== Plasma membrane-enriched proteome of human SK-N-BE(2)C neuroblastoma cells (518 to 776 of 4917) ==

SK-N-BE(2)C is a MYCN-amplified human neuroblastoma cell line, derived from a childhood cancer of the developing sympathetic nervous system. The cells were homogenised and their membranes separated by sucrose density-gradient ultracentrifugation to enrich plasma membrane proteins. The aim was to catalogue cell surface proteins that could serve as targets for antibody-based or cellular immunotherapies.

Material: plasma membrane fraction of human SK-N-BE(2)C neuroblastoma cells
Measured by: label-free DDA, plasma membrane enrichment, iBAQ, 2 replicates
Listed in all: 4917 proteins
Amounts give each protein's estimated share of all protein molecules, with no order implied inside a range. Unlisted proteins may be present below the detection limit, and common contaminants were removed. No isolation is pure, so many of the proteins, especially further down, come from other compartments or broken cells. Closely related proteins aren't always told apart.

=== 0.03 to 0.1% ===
AHCY, Adenosylhomocysteinase
ALYREF, THO complex subunit 4
AP2S1, AP-2 complex subunit sigma
ARF1/ARF3, ADP-ribosylation factor 1
ATP5MJ, ATP synthase F(0) complex subunit j, mitochondrial
ATP6V1C1, V-type proton ATPase subunit C 1
ATP6V1H, V-type proton ATPase subunit H
CAPZB, F-actin-capping protein subunit beta
CCT7, T-complex protein 1 subunit eta
CD63, CD63 antigen
CHCHD3, MICOS complex subunit MIC19
CORO1C, Coronin-1C
CS, Citrate synthase, mitochondrial
CSE1L, Exportin-2
CYCS, Cytochrome c
CYP51A1, Lanosterol 14-alpha demethylase
DDX5, Probable ATP-dependent RNA helicase DDX5
DEGS1, Sphingolipid delta(4)-desaturase DES1
DHCR7, 7-dehydrocholesterol reductase
EEF1B2, Elongation factor 1-beta
ERGIC1, Endoplasmic reticulum-Golgi intermediate compartment protein 1
ERP44, Endoplasmic reticulum resident protein 44
FADS2, Acyl-CoA 6-desaturase
FARP1, FERM, ARHGEF and pleckstrin domain-containing protein 1
FARSA, Phenylalanine--tRNA ligase alpha subunit
FKBP2, Peptidyl-prolyl cis-trans isomerase FKBP2
GDAP1, Ganglioside-induced differentiation-associated protein 1
GOSR2, Golgi SNAP receptor complex member 2
HACD3, Very-long-chain (3R)-3-hydroxyacyl-CoA dehydratase 3
HADHB, Trifunctional enzyme subunit beta, mitochondrial
HMGB1/HMGB1P1, High mobility group protein B1
HNRNPD, Heterogeneous nuclear ribonucleoprotein D0
ICAM2, Intercellular adhesion molecule 2
IGF2R, Cation-independent mannose-6-phosphate receptor
IGSF3, Immunoglobulin superfamily member 3
ITGA1, Integrin alpha-1
ITGAV, Integrin alpha-V
ITM2B, Integral membrane protein 2B
KDELR2, ER lumen protein-retaining receptor 2
LCLAT1, Lysocardiolipin acyltransferase 1
LETM1, Mitochondrial proton/calcium exchanger protein
LIN7A, Protein lin-7 homolog A
LRPPRC, Leucine-rich PPR motif-containing protein, mitochondrial
MANF, Mesencephalic astrocyte-derived neurotrophic factor
MAP1LC3B/MAP1LC3B2, Microtubule-associated protein 1 light chain 3 beta
MPC2, Mitochondrial pyruvate carrier 2
MT-ATP8, ATP synthase F(0) complex subunit 8
MXRA7, Matrix-remodeling-associated protein 7
NDUFA11, NADH dehydrogenase [ubiquinone] 1 alpha subcomplex subunit 11
NDUFS8, NADH dehydrogenase [ubiquinone] iron-sulfur protein 8, mitochondrial
NDUFV2, NADH dehydrogenase [ubiquinone] flavoprotein 2, mitochondrial
NECTIN1, Nectin-1
NT5E, 5'-nucleotidase
PCBP2, Poly(rC)-binding protein 2
PCYOX1L, Prenylcysteine oxidase 1-like
PIP4P1, Type 1 phosphatidylinositol 4,5-bisphosphate 4-phosphatase
PPP2CA, Serine/threonine-protein phosphatase 2A catalytic subunit alpha isoform
PTGFRN, Prostaglandin F2 receptor negative regulator
PTK7, Inactive tyrosine-protein kinase 7
PTRH2, Peptidyl-tRNA hydrolase 2, mitochondrial
QSOX2, Sulfhydryl oxidase 2
RALB, Ras-related protein Ral-B
RCN1, Reticulocalbin-1
RHOG, Rho-related GTP-binding protein RhoG
RHOT2, Mitochondrial Rho GTPase 2
RPL28, Large ribosomal subunit protein eL28
RPL32, Large ribosomal subunit protein eL32
RPL36A, Large ribosomal subunit protein eL42
RPL37A, Large ribosomal subunit protein eL43
RPS11, Small ribosomal subunit protein uS17
RPS17, Small ribosomal subunit protein eS17
RPS24, Small ribosomal subunit protein eS24
RTN4, Reticulon-4
RUVBL1, RuvB-like 1
S100A11, Protein S100-A11
SAMM50, Sorting and assembly machinery component 50 homolog
SCD, Stearoyl-CoA desaturase
SDHB, Succinate dehydrogenase [ubiquinone] iron-sulfur subunit, mitochondrial
SDHC, Succinate dehydrogenase cytochrome b560 subunit, mitochondrial
SEC63, Translocation protein SEC63 homolog
SEPTIN9, Septin-9
SEZ6L2, Seizure 6-like protein 2
SLC18A1, Chromaffin granule amine transporter
SLC25A11, Mitochondrial 2-oxoglutarate/malate carrier protein
SLC31A1, High affinity copper uptake protein 1
SLC39A10, Zinc transporter ZIP10
SLIRP, SRA stem-loop-interacting RNA-binding protein, mitochondrial
SNAP23, Synaptosomal-associated protein 23
SND1, Staphylococcal nuclease domain-containing protein 1
SPTBN1, Spectrin beta chain, non-erythrocytic 1
SSR3, Translocon-associated protein subunit gamma
TCP1, T-complex protein 1 subunit alpha
TIMM13, Mitochondrial import inner membrane translocase subunit Tim13
TMEM50A, Transmembrane protein 50A
TPM3, Tropomyosin alpha-3 chain
TUBB3, Tubulin beta-3 chain
TUBB8, Tubulin beta-8 chain
TUFM, Elongation factor Tu, mitochondrial
VKORC1, Vitamin K epoxide reductase complex subunit 1
XRCC5, X-ray repair cross-complementing protein 5

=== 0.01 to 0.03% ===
ABCE1, ATP-binding cassette sub-family E member 1
ABHD12, Lysophosphatidylserine lipase ABHD12
ACAD9, Complex I assembly factor ACAD9, mitochondrial
ACE, Angiotensin-converting enzyme
ACLY, ATP-citrate synthase
ACTB, Actin, cytoplasmic 1
ADAM10, Disintegrin and metalloproteinase domain-containing protein 10
ALDOC, Fructose-bisphosphate aldolase C
ANO6, Anoctamin-6
ANP32A, Acidic leucine-rich nuclear phosphoprotein 32 family member A
AP2A1, AP-2 complex subunit alpha-1
AP2A2, AP-2 complex subunit alpha-2
AP2M1, AP-2 complex subunit mu
ARL6IP1, ADP-ribosylation factor-like protein 6-interacting protein 1
ARL8A, ADP-ribosylation factor-like protein 8A
ASAH1, Acid ceramidase
ATL2, Atlastin-2
ATP6AP1, V-type proton ATPase subunit S1
ATP6AP2, Renin receptor
ATP6V1D, V-type proton ATPase subunit D
ATXN10, Ataxin-10
B4GAT1, Beta-1,4-glucuronyltransferase 1
BCAT1, Branched-chain-amino-acid aminotransferase, cytosolic
BCHE, Cholinesterase
BET1, BET1 homolog
BPNT2, Golgi-resident adenosine 3',5'-bisphosphate 3'-phosphatase
BTF3L4, Transcription factor BTF3 homolog 4
CACYBP, Calcyclin-binding protein
CAND1, Cullin-associated NEDD8-dissociated protein 1
CCT4, T-complex protein 1 subunit delta
CD320, CD320 antigen
CHCHD2/CHCHD2P9, Coiled-coil-helix-coiled-coil-helix domain-containing protein 2
CLCN3, H(+)/Cl(-) exchange transporter 3
CLN3, Battenin
CMC2, COX assembly mitochondrial protein 2 homolog
CNPY2, Protein canopy homolog 2
COA3, Cytochrome c oxidase assembly factor 3 homolog, mitochondrial
CPD, Carboxypeptidase D
CTSA, Lysosomal protective protein
CYB5R1, NADH-cytochrome b5 reductase 1
DCTN2, Dynactin subunit 2
DDR2, Discoidin domain-containing receptor 2
DHCR24, Delta(24)-sterol reductase
DLAT, Dihydrolipoyllysine-residue acetyltransferase component of pyruvate dehydrogenase complex, mitochondrial
DNAJC11, DnaJ homolog subfamily C member 11
DNAJC13, DnaJ homolog subfamily C member 13
DPM1, Dolichol-phosphate mannosyltransferase subunit 1
ELOB, Elongin-B
ELOVL1, Very long chain fatty acid elongase 1
EMC1, ER membrane protein complex subunit 1
EMC7, Endoplasmic reticulum membrane protein complex subunit 7
EMD, Emerin
EPB41, Protein 4.1
ERH, Enhancer of rudimentary homolog
EXTL2, Exostosin-like 2
FARSB, Phenylalanine--tRNA ligase beta subunit
FDFT1, Squalene synthase
FKBP8, Peptidyl-prolyl cis-trans isomerase FKBP8
GNS, N-acetylglucosamine-6-sulfatase
GPC6, Glypican-6
H2BC21/H2BC3/H2BC17/…, Histone H2B type 2-E
HADH, Hydroxyacyl-coenzyme A dehydrogenase, mitochondrial
HEXB, Beta-hexosaminidase subunit beta
HINT1, Adenosine 5'-monophosphoramidase HINT1
HK1, Hexokinase-1
HNRNPA0, Heterogeneous nuclear ribonucleoprotein A0
HNRNPC, Heterogeneous nuclear ribonucleoproteins C1/C2
HNRNPL, Heterogeneous nuclear ribonucleoprotein L
HSD17B11, Estradiol 17-beta-dehydrogenase 11
ILF2, Interleukin enhancer-binding factor 2
JAGN1, Protein jagunal homolog 1
KHDRBS1, KH domain-containing, RNA-binding, signal transduction-associated protein 1
KIDINS220, Kinase D-interacting substrate of 220 kDa
LNPK, Endoplasmic reticulum junction formation protein lunapark
LPCAT1, Lysophosphatidylcholine acyltransferase 1
MAN1A1, Mannosyl-oligosaccharide 1,2-alpha-mannosidase IA
MFF, Mitochondrial fission factor
MICOS13, MICOS complex subunit MIC13
MPC1, Mitochondrial pyruvate carrier 1
MPZL1, Myelin protein zero-like protein 1
MRPL11, Large ribosomal subunit protein uL11m
MT-ND1, NADH-ubiquinone oxidoreductase chain 1
MYADM, Myeloid-associated differentiation marker
MYH9, Myosin-9
NDUFA2, NADH dehydrogenase [ubiquinone] 1 alpha subcomplex subunit 2
NDUFA6, NADH dehydrogenase [ubiquinone] 1 alpha subcomplex subunit 6
NDUFAF2, NADH dehydrogenase [ubiquinone] 1 alpha subcomplex assembly factor 2
NDUFB11, NADH dehydrogenase [ubiquinone] 1 beta subcomplex subunit 11, mitochondrial
NDUFB6, NADH dehydrogenase [ubiquinone] 1 beta subcomplex subunit 6
NDUFB9, NADH dehydrogenase [ubiquinone] 1 beta subcomplex subunit 9
NDUFS7, NADH dehydrogenase [ubiquinone] iron-sulfur protein 7, mitochondrial
NEGR1, Neuronal growth regulator 1
NOMO1, BOS complex subunit NOMO1
NONO, Non-POU domain-containing octamer-binding protein
NRP1, Neuropilin-1
NSDHL, Sterol-4-alpha-carboxylate 3-dehydrogenase, decarboxylating
NSF, Vesicle-fusing ATPase
NUCB2, Nucleobindin-2
OPA1, Dynamin-like GTPase OPA1, mitochondrial
PAFAH1B2, Platelet-activating factor acetylhydrolase IB subunit alpha2
PARP1, Poly [ADP-ribose] polymerase 1
PCBP1, Poly(rC)-binding protein 1
PDGFRB, Platelet-derived growth factor receptor beta
PFDN4, Prefoldin subunit 4
PIGS, GPI-anchor transamidase component PIGS
PIP4P2, Type 2 phosphatidylinositol 4,5-bisphosphate 4-phosphatase
PLXNB2, Plexin-B2
PPA1, Inorganic pyrophosphatase
PREB, Guanine nucleotide-exchange factor SEC12
PRRT4, Proline-rich transmembrane protein 4
PTPN1, Tyrosine-protein phosphatase non-receptor type 1
PVR, Poliovirus receptor
RAB1B, Ras-related protein Rab-1B
RAB8A, Ras-related protein Rab-8A
RDH11, Retinol dehydrogenase 11
RET, Proto-oncogene tyrosine-protein kinase receptor Ret
RHBDD2, Rhomboid domain-containing protein 2
ROR2, Tyrosine-protein kinase transmembrane receptor ROR2
RPL26L1, Ribosomal protein uL24-like
RPL35A, Large ribosomal subunit protein eL33
RPS15A, Small ribosomal subunit protein uS8
RSL1D1, Ribosomal L1 domain-containing protein 1
S100A10, Protein S100-A10
SCCPDH, Saccharopine dehydrogenase-like oxidoreductase
SCPEP1, Retinoid-inducible serine carboxypeptidase
SDCBP, Syntenin-1
SET, Protein SET
SFPQ, Splicing factor, proline- and glutamine-rich
SGPL1, Sphingosine-1-phosphate lyase 1
SLC10A4, Sodium/bile acid cotransporter 4
SLC25A22, Mitochondrial glutamate carrier 1
SLC30A7, Zinc transporter 7
SLC35A4, SLC35A4 upstream open reading frame protein
SLC7A6, Y+L amino acid transporter 2
SORT1, Sortilin
SRPRA, Signal recognition particle receptor subunit alpha
SSR1, Translocon-associated protein subunit alpha
STK11IP, Serine/threonine-protein kinase 11-interacting protein
STX10, Syntaxin-10
STX8, Syntaxin-8
SUMO2, Small ubiquitin-related modifier 2
SYNGR2, Synaptogyrin-2
THEM6, Protein THEM6
TMEM258, Dolichyl-diphosphooligosaccharide--protein glycosyltransferase subunit TMEM258
TMEM43, Transmembrane protein 43
TOMM6, Mitochondrial import receptor subunit TOM6 homolog
TPBGL, Trophoblast glycoprotein-like
TRAP1, Heat shock protein 75 kDa, mitochondrial
TSPAN13, Tetraspanin-13
TSPAN15, Tetraspanin-15
TXNDC5, Thioredoxin domain-containing protein 5
UBE2I, SUMO-conjugating enzyme UBC9
UBE2L3/UBE2L5, Ubiquitin-conjugating enzyme E2 L3
UQCRFS1/UQCRFS1P1, Cytochrome b-c1 complex subunit Rieske, mitochondrial
VPS35, Vacuolar protein sorting-associated protein 35
VPS45, Vacuolar protein sorting-associated protein 45
WDFY1, WD repeat and FYVE domain-containing protein 1
XPR1, Solute carrier family 53 member 1
ZMPSTE24, CAAX prenyl protease 1 homolog